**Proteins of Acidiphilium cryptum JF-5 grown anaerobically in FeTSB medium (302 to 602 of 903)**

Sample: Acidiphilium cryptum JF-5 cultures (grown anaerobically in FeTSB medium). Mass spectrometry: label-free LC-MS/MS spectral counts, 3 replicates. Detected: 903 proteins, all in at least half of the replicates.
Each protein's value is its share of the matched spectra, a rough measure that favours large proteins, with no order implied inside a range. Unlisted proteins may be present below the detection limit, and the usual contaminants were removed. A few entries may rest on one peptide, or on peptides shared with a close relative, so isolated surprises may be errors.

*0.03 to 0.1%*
YP_001220036.1 (DNA binding domain-containing protein (gi); YP_001220161.1 (NIPSNAP family protein (gi); YP_001220191.1 (hypothetical protein Acry_3445 (gi); YP_001220222.1 (endoribonuclease L-PSP (gi); YP_001220236.1 (hypothetical protein Acry_3492 (gi); YP_001220318.1 (ATPase involved in chromosome partitioning-like protein (gi); YP_001220324.1 (hypothetical protein Acry_3585 (gi); YP_001220326.1 (hypothetical protein Acry_3588 (gi); YP_001220330.1 (hypothetical protein Acry_3592 (gi); YP_001220339.1 (hypothetical protein Acry_3601 (gi); YP_001220357.1 (hypothetical protein Acry_3623 (gi); YP_001233153.1 (acetyl-CoA acetyltransferase (gi); YP_001233163.1 (twin arginine-targeting protein translocase (gi); YP_001233170.1 (ribulose-phosphate 3-epimerase (gi).
YP_001233175.1 (bifunctional phosphoribosylaminoimidazolecarboxamide formyltransferase/IMP cyclohydrolase (gi); YP_001233177.1 (DNA topoisomerase IV subunit B (gi); YP_001233179.1 (3-phosphoshikimate 1-carboxyvinyltransferase (gi); YP_001233180.1 (hypothetical protein Acry_0032 (gi); YP_001233182.1 (L-carnitine dehydratase/bile acid-inducible protein F (gi); YP_001233198.1 (glycine cleavage system H protein (gi); YP_001233199.1 (glycine dehydrogenase (gi); YP_001233217.1 (cell division protein FtsZ (gi); YP_001233235.1 (dihydroxy-acid dehydratase (gi); YP_001233256.1 (flagellar hook-associated protein FlgK (gi); YP_001233257.1 (flagellar hook protein FlgE (gi); YP_001233273.1 (hypothetical protein Acry_0126 (gi); YP_001233290.1 (hypothetical protein Acry_0143 (gi); YP_001233293.1 (3-hydroxybutyryl-CoA dehydrogenase (gi).
YP_001233298.1 (alkyl hydroperoxide reductase (gi); YP_001233304.1 (hypothetical protein Acry_0157 (gi); YP_001233319.1 (hypothetical protein Acry_0172 (gi); YP_001233325.1 (pyruvate kinase (gi); YP_001233326.1 (hypothetical protein Acry_0179 (gi); YP_001233328.1 (delta-aminolevulinic acid dehydratase (gi); YP_001233329.1 (tartrate dehydrogenase (gi); YP_001233345.1 (hypothetical protein Acry_0198 (gi); YP_001233386.1 (ribose-phosphate pyrophosphokinase (gi); YP_001233391.1 (hypothetical protein Acry_0244 (gi); YP_001233400.1 (acyl-CoA dehydrogenase domain-containing protein (gi); YP_001233421.1 (succinate-semialdehyde dehydrogenase (gi); YP_001233427.1 (hypothetical protein Acry_0280 (gi); YP_001233449.1 (hypothetical protein Acry_0303 (gi).
YP_001233483.1 (nickel-dependent hydrogenase, large subunit (gi); YP_001233506.1 (phenylalanyl-tRNA synthetase subunit alpha (gi); YP_001233510.1 (ATP-dependent metalloprotease FtsH (gi); YP_001233511.1 (NAD-binding 6-phosphogluconate dehydrogenase (gi); YP_001233515.1 (hypothetical protein Acry_0371 (gi); YP_001233524.1 (fructose-bisphosphate aldolase (gi); YP_001233538.1 (H+-transporting two-sector ATPase subunit B/B' (gi); YP_001233539.1 (H+-transporting two-sector ATPase, B/B' subunit (gi); YP_001233550.1 (peptide methionine sulfoxide reductase (gi); YP_001233551.1 (hypothetical protein Acry_0407 (gi); YP_001233552.1 (heat shock protein Hsp20 (gi); YP_001233556.1 (translation initiation factor IF-3 (gi); YP_001233559.1 (fumarylacetoacetate (FAA) hydrolase (gi); YP_001233571.1 (hypothetical protein Acry_0427 (gi).
YP_001233649.1 (histone family protein DNA-binding protein (gi); YP_001233663.1 (methyl-accepting chemotaxis sensory transducer (gi); YP_001233677.1 (2-isopropylmalate synthase (gi); YP_001233703.1 (glycerophosphoryl diester phosphodiesterase (gi); YP_001233708.1 (isocitrate dehydrogenase (gi); YP_001233766.1 (3-hydroxyisobutyrate dehydrogenase (gi); YP_001233804.1 (30S ribosomal protein S4 (gi); YP_001233827.1 (hypothetical protein Acry_0687 (gi); YP_001233830.1 (glycine betaine ABC transporter substrate-binding protein (gi); YP_001233835.1 (ETC complex I subunit region (gi); YP_001233869.1 (DNA topoisomerase I (gi); YP_001233875.1 (nitrilase/cyanide hydratase and apolipoprotein N-acyltransferase (gi); YP_001233879.1 (class I and II aminotransferase (gi); YP_001233884.1 (argininosuccinate lyase (gi).
YP_001233885.1 (alkyl hydroperoxide reductase/ Thiol specific antioxidant/ Mal allergen (gi); YP_001233888.1 (hypothetical protein Acry_0749 (gi); YP_001233897.1 (TraR/DksA family transcriptional regulator (gi); YP_001233905.1 (peptidase S9 prolyl oligopeptidase (gi); YP_001233908.1 (hypothetical protein Acry_0769 (gi); YP_001233972.1 (ABC-type nitrate/sulfonate/bicarbonate transport systems periplasmic components-like protein (gi); YP_001233993.1 (hypothetical protein Acry_0855 (gi); YP_001233998.1 (GatB/Yqey domain-containing protein (gi); YP_001234000.1 (RNA polymerase sigma factor RpoD (gi); YP_001234006.1 (hypothetical protein Acry_0868 (gi); YP_001234008.1 (aspartyl/glutamyl-tRNA amidotransferase subunit B (gi); YP_001234040.1 (hypothetical protein Acry_0902 (gi); YP_001234049.1 (carbamoyl phosphate synthase large subunit (gi); YP_001234056.1 (ATP-dependent protease ATP-binding subunit ClpX (gi).
YP_001234061.1 (NADH (or F420H2) dehydrogenase subunit C (gi); YP_001234062.1 (NADH dehydrogenase subunit D (gi); YP_001234065.1 (NADH dehydrogenase subunit G (gi); YP_001234080.1 (alpha/beta hydrolase domain-containing protein (gi); YP_001234094.1 (seryl-tRNA synthetase (gi); YP_001234100.1 (thiamine biosynthesis protein ThiS (gi); YP_001234106.1 (rare lipoprotein A (gi); YP_001234123.1 (glycine betaine ABC transporter substrate-binding protein (gi); YP_001234144.1 (aspartate kinase (gi); YP_001234145.1 (2-nitropropane dioxygenase (gi); YP_001234147.1 (hypothetical protein Acry_1011 (gi); YP_001234150.1 (peptide chain release factor 1 (gi); YP_001234169.1 (recombinase A (gi); YP_001234173.1 (alanyl-tRNA synthetase (gi).
YP_001234176.1 (DegT/DnrJ/EryC1/StrS aminotransferase (gi); YP_001234180.1 (hypothetical protein Acry_1045 (gi); YP_001234181.1 (dihydroxy-acid dehydratase (gi); YP_001234219.1 (hypothetical protein Acry_1085 (gi); YP_001234238.1 (signal-transduction protein (gi); YP_001234293.1 (peptidase M20 (gi); YP_001234307.1 (hypothetical protein Acry_1176 (gi); YP_001234308.1 (cyclophilin type peptidyl-prolyl cis-trans isomerase (gi); YP_001234313.1 (preprotein translocase subunit YajC (gi); YP_001234314.1 (hypothetical protein Acry_1183 (gi); YP_001234325.1 (inosine-5'-monophosphate dehydrogenase (gi); YP_001234333.1 (ROK family protein (gi); YP_001234335.1 (leucyl aminopeptidase (gi); YP_001234352.1 (phosphoglycerate kinase (gi).
YP_001234353.1 (C69 family peptidase (gi); YP_001234360.1 (molybdenum cofactor synthesis domain-containing protein (gi); YP_001234363.1 (bifunctional glutamine amidotransferase/anthranilate phosphoribosyltransferase (gi); YP_001234364.1 (anthranilate synthase component I (gi); YP_001234366.1 (Triose-phosphate isomerase (gi); YP_001234369.1 (2-dehydro-3-deoxyphosphooctonate aldolase (gi); YP_001234377.1 (hypothetical protein Acry_1247 (gi); YP_001234380.1 (hypothetical protein Acry_1250 (gi); YP_001234382.1 (aromatic hydrocarbon degradation membrane protein (gi); YP_001234394.1 (hypothetical protein Acry_1264 (gi); YP_001234403.1 (6-phosphogluconolactonase (gi); YP_001234428.1 (homoserine dehydrogenase (gi); YP_001234430.1 (hypothetical protein Acry_1300 (gi); YP_001234443.1 (rod shape-determining protein MreB (gi).
YP_001234446.1 (pirin domain-containing protein (gi); YP_001234449.1 (sulfate adenylyltransferase, large subunit (gi); YP_001234452.1 (extracellular ligand-binding receptor (gi); YP_001234465.1 (putative hemolysin-like protein (gi); YP_001234466.1 (hypothetical protein Acry_1336 (gi); YP_001234524.1 (XRE family transcriptional regulator (gi); YP_001234551.1 (short-chain dehydrogenase/reductase SDR (gi); YP_001234563.1 (hypothetical protein Acry_1435 (gi); YP_001234617.1 (rhodanese domain-containing protein (gi); YP_001234623.1 (glutaredoxin 3 (gi); YP_001234634.1 (deoxycytidine triphosphate deaminase (gi); YP_001234639.1 (30S ribosomal protein S6 (gi); YP_001234640.1 (antibiotic biosynthesis monooxygenase (gi); YP_001234670.1 (nicotinate-nucleotide pyrophosphorylase (gi).
YP_001234673.1 (molybdopterin binding domain-containing protein (gi); YP_001234688.1 (cytochrome c-like protein (gi); YP_001234701.1 (acetyl-CoA acetyltransferase (gi); YP_001234731.1 (hypothetical protein Acry_1606 (gi); YP_001234733.1 (hypothetical protein Acry_1608 (gi); YP_001234754.1 (class I and II aminotransferase (gi); YP_001234760.1 (cytochrome bd ubiquinol oxidase subunit I (gi); YP_001234804.1 (F0F1 ATP synthase subunit gamma (gi); YP_001234810.1 (peptide chain release factor 2 (gi); YP_001234835.1 (cobalt chelatase small subunit (gi); YP_001234840.1 (aspartate-semialdehyde dehydrogenase (gi); YP_001234862.1 (cytochrome c, class I (gi); YP_001234875.1 (hypothetical protein Acry_1752 (gi); YP_001234880.1 (putative sulfite oxidase subunit YedY (gi).
YP_001234883.1 (HSR1-like GTP-binding protein (gi); YP_001234887.1 (ferredoxin (gi); YP_001234898.1 (hypothetical protein Acry_1776 (gi); YP_001234900.1 (hydroxyacylglutathione hydrolase (gi); YP_001234902.1 (protein-L-isoaspartate(D-aspartate) O-methyltransferase (gi); YP_001234905.1 (valyl-tRNA synthetase (gi); YP_001234911.1 (N-acetyl-gamma-glutamyl-phosphate reductase (gi); YP_001234948.1 (hypothetical protein Acry_1827 (gi); YP_001234949.1 (molybdopterin converting factor subunit 1 (gi); YP_001235003.1 (succinate dehydrogenase iron-sulfur subunit (gi); YP_001235005.1 (two component transcriptional regulator (gi); YP_001235006.1 (phosphoenolpyruvate carboxykinase (gi); YP_001235021.1 (OmpA/MotB domain-containing protein (gi); YP_001235028.1 (dihydrodipicolinate synthase (gi).
YP_001235041.1 (50S ribosomal protein L17 (gi); YP_001235043.1 (30S ribosomal protein S11 (gi); YP_001235044.1 (30S ribosomal protein S13 (gi); YP_001235051.1 (50S ribosomal protein L6 (gi); YP_001235056.1 (50S ribosomal protein L14 (gi); YP_001235057.1 (30S ribosomal protein S17 (gi); YP_001235062.1 (30S ribosomal protein S19 (gi); YP_001235070.1 (30S ribosomal protein S12 (gi); YP_001235083.1 (5-carboxymethyl-2-hydroxymuconate delta-isomerase (gi); YP_001235089.1 (anti-ECFsigma factor ChrR (gi); YP_001235094.1 (hypothetical protein Acry_1974 (gi); YP_001235102.1 (phospho-2-dehydro-3-deoxyheptonate aldolase (gi); YP_001235105.1 (hypothetical protein Acry_1985 (gi); YP_001235107.1 (hypothetical protein Acry_1987 (gi).
YP_001235108.1 (histone family protein DNA-binding protein (gi); YP_001235110.1 (cell division topological specificity factor MinE (gi); YP_001235114.1 (hypothetical protein Acry_1995 (gi); YP_001235139.1 (SAF domain-containing protein (gi); YP_001235169.1 (leucyl-tRNA synthetase (gi); YP_001235209.1 (hypothetical protein Acry_2091 (gi); YP_001235231.1 (acyl-CoA dehydrogenase domain-containing protein (gi); YP_001235233.1 (hypothetical protein Acry_2115 (gi); YP_001235235.1 (NusB antitermination factor (gi); YP_001235237.1 (3,4-dihydroxy-2-butanone 4-phosphate synthase (gi); YP_001235244.1 (hypothetical protein Acry_2126 (gi); YP_001235261.1 (acetylglutamate kinase (gi); YP_001235267.1 (isopropylmalate isomerase large subunit (gi); YP_001235276.1 (ATP-dependent Clp protease proteolytic subunit (gi).
YP_001235278.1 (hypothetical protein Acry_2160 (gi); YP_001235301.1 (pyruvate phosphate dikinase (gi); YP_001235306.1 (acetyl-CoA carboxylase, carboxyl transferase subunit alpha (gi); YP_001235310.1 (hypothetical protein Acry_2193 (gi); YP_001235313.1 (threonyl-tRNA synthetase (gi); YP_001235314.1 (hypothetical protein Acry_2197 (gi); YP_001235317.1 (OsmC family protein (gi); YP_001235328.1 (carbon-monoxide dehydrogenase (gi); YP_001235364.1 (50S ribosomal protein L13 (gi); YP_001235373.1 (4-aminobutyrate aminotransferase (gi); YP_001235386.1 (cysteine desulfurase activator complex subunit SufB (gi); YP_001235468.1 (3-hydroxybutyrate dehydrogenase (gi); YP_001235470.1 (SOUL heme-binding protein (gi); YP_001235477.1 (aspartyl-tRNA synthetase (gi).
YP_001235483.1 (4-oxalocrotonate tautomerase (gi); YP_001235490.1 (3-dehydroquinate dehydratase (gi); YP_001235497.1 (glycerol kinase (gi); YP_001235501.1 (glutathione S-transferase domain-containing protein (gi); YP_001235507.1 (iron-containing alcohol dehydrogenase (gi); YP_001235515.1 (amidase (gi); YP_001235552.1 (LysR family transcriptional regulator (gi); YP_001235553.1 (thioredoxin reductase (gi); YP_001235554.1 (AsnC family transcriptional regulator (gi); YP_001235558.1; YP_001235559.1 (beta-hydroxyacyl-(acyl-carrier-protein) dehydratase FabZ (gi); YP_001235656.1 (ATP-dependent Clp protease ATP-binding protein ClpA (gi); YP_001235670.1 (cysteine synthase A (gi); YP_001235690.1 (3-alpha,7-alpha,12-alpha-trihydroxy-5-beta-cholest-24-enoyl-CoA hydratase (gi).
YP_001235700.1 (methyl-accepting chemotaxis sensory transducer (gi); YP_001235727.1 (dihydroxyacetone kinase subunit DhaL (gi); YP_001235736.1 (organic solvent tolerance protein (gi); YP_001235742.1 (heat shock protein Hsp20 (gi); YP_001235743.1 (50S ribosomal protein L31 (gi); YP_001235774.1 (phosphoribosylformylglycinamidine synthase I (gi); YP_001235790.1 (acylphosphatase (gi); YP_001235802.1 (translation initiation factor IF-1 (gi); YP_001235806.1 (L-carnitine dehydratase/bile acid-inducible protein F (gi); YP_001235816.1 (hypothetical protein Acry_2706 (gi); YP_001235822.1 (response regulator receiver protein (gi); YP_001235826.1 (hypothetical protein Acry_2716 (gi); YP_001235828.1 (RNA polymerase factor sigma-32 (gi); YP_001235859.1 (gamma-glutamyltransferase (gi).
YP_001235890.1 (ABC-type sugar transport system periplasmic component-like protein (gi); YP_001235905.1 (TonB-dependent receptor (gi); YP_001235909.1 (sulfite reductase subunit beta (gi); YP_001235923.1 (two component transcriptional regulator (gi); YP_001235924.1 (GTP cyclohydrolase II (gi); YP_001235927.1 (septum formation initiator (gi); YP_001235928.1 (pyruvate dehydrogenase (gi); YP_001235932.1 (dihydrolipoamide dehydrogenase (gi); YP_001235941.1 (acetolactate synthase 3 regulatory subunit (gi); YP_001235957.1 (type 11 methyltransferase (gi); YP_001235967.1 (hypothetical protein Acry_2858 (gi); YP_001235983.1 (hypothetical protein Acry_2874 (gi); YP_001235995.1 (DNA gyrase subunit B (gi); YP_001236009.1 (hypothetical protein Acry_2900 (gi).
YP_001236031.1 (50S ribosomal protein L35 (gi); YP_001236032.1 (50S ribosomal protein L20 (gi); YP_001236035.1 (hypothetical protein Acry_2926 (gi); YP_001236036.1 (alcohol dehydrogenase (gi); YP_001236043.1 (alpha amylase (gi); YP_001236094.1 (ABC-type sugar transport system periplasmic component-like protein (gi); YP_001236100.1 (cold-shock DNA-binding domain-containing protein (gi); YP_001236101.1 (chaperone DnaJ domain-containing protein (gi); YP_001236115.1 (2Fe-2S iron-sulfur cluster binding domain-containing protein (gi); YP_001236123.1 (hypothetical protein Acry_3014 (gi); YP_001236137.1 (hypothetical protein Acry_3028 (gi); YP_001236141.1 (alkylhydroperoxidase (gi); YP_001236176.1; YP_001236179.1 (hypothetical protein Acry_3072 (gi).
YP_001236197.1 (4Fe-4S ferredoxin (gi); YP_001236210.1 (O-succinylhomoserine sulfhydrylase (gi).

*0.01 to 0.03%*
YP_001220072.1 (CRISPR-associated Cas5 family protein (gi); YP_001220256.1 (hypothetical protein Acry_3514 (gi); YP_001220285.1 (hypothetical protein Acry_3543 (gi); YP_001233187.1 (50S ribosomal protein L33 (gi); YP_001233308.1 (methylthioribose-1-phosphate isomerase (gi); YP_001233378.1 (50S ribosomal protein L21 (gi); YP_001233379.1 (50S ribosomal protein L27 (gi); YP_001233402.1 (NAD-binding 3-hydroxyacyl-CoA dehydrogenase (gi).
YP_001233406.1 (rubrerythrin (gi); YP_001233617.1 (xanthine and Co dehydrogenase maturation factor (gi); YP_001233780.1 (hypothetical protein Acry_0640 (gi); YP_001233957.1 (OsmC family protein (gi); YP_001233985.1 (peptidase C26 (gi); YP_001234038.1 (carboxymethylenebutenolidase (gi); YP_001234121.1 (hypothetical protein Acry_0985 (gi); YP_001234536.1 (amidase (gi).
YP_001234556.1 (NAD-glutamate dehydrogenase (gi); YP_001234616.1 (cysteine synthase A (gi); YP_001234653.1 (3-oxoacyl-(acyl-carrier-protein) reductase (gi); YP_001234720.1 (ABC-type sugar transport system periplasmic component-like protein (gi); YP_001235111.1 (septum site-determining protein MinD (gi); YP_001235215.1 (hypothetical protein Acry_2097 (gi); YP_001235285.1 (cytochrome c oxidase subunit II (gi); YP_001235366.1 (polyhydroxyalkonate synthesis repressor PhaR (gi).
YP_001235368.1 (hypothetical protein Acry_2254 (gi); YP_001235380.1 (iron-sulfur cluster assembly accessory protein (gi); YP_001235403.1 (malic enzyme (gi); YP_001235487.1 (hypothetical protein Acry_2374 (gi); YP_001235857.1 (xanthine-guanine phosphoribosyltransferase (gi); YP_001235858.1 (export-related chaperone CsaA (gi); YP_001235969.1 (hypothetical protein Acry_2860 (gi); YP_001235986.1 (ribokinase-like domain-containing protein (gi).
YP_001236001.1 (glutathione-dependent formaldehyde-activating protein (gi).